**lrrc20, Leucine rich repeat containing 20, Xenopus tropicalis [A0A803KL53]**

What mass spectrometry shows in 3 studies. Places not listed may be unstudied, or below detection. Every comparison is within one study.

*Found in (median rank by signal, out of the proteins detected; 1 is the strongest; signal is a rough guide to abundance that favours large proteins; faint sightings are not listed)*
* toe tip	no. 350 of 2300 (1 study)
* stratum corneum	no. 180 of 290 (1 study)
* toe tip with claw	no. 640 of 2100 (1 study)
* back skin	no. 700 of 2100 (1 study)

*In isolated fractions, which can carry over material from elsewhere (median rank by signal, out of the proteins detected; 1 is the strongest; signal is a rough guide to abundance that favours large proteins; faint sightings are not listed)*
* skin, stratum corneum	no. 190 of 1200 (1 study)

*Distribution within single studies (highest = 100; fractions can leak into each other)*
* toe tip 100, toe tip with claw 53, back skin 44

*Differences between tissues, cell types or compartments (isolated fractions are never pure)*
* Xenopus tropicalis; clawless outer toe tips vs back skin: 2.1x higher (n=3)